## DoxX family protein (PA2864) in Pseudomonas aeruginosa

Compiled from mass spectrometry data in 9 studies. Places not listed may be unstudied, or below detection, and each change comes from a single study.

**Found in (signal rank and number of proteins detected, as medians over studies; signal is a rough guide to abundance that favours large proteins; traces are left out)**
cultured cells  rank 1200 of 3300 (6 studies, 940 to 2400)
cultured cells (Pseudomonas aeruginosa with Pseudomonas phage phiKZ)  rank 1300 of 2700 (1 study)
intracellular in epithelial cells (Pseudomonas aeruginosa with Homo sapiens)  rank 1800 of 4200 (1 study)

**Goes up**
carbenicillin (4 h) vs untreated 4 h control, in Pseudomonas aeruginosa clinical isolate LESB58 grown in cation-adjusted Mueller-Hinton broth: 1.8-fold (n=4)
piperacillin (4 h) vs untreated 4 h control, in Pseudomonas aeruginosa clinical isolate LESB58 grown in cation-adjusted Mueller-Hinton broth: 1.6-fold (n=4)

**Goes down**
hydrogen peroxide (2 h) vs untreated 2 h control, in Pseudomonas aeruginosa clinical isolate LESB58 grown in cation-adjusted Mueller-Hinton broth: 2-fold (n=4)
oxaborole-resistant mutant 5 vs wild type, in Pseudomonas aeruginosa cultured in LB medium to early stationary phase: quantified only in Wild type (n=4)
oxaborole-resistant mutant 10 vs wild type, in Pseudomonas aeruginosa cultured in LB medium to early stationary phase: quantified only in Wild type (n=4)
oxaborole-resistant mutant 11 vs wild type, in Pseudomonas aeruginosa cultured in LB medium to early stationary phase: quantified only in Wild type (n=4)
10 µM D3 vs DMSO, in Pseudomonas aeruginosa PAO1 cells: 2-fold (n=4)

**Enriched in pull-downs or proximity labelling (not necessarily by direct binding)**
heme probe IW02 vs DMSO, in probe-labelled, biotin-enriched proteins from Pseudomonas aeruginosa PAO1 cells: 2.1-fold (n=4)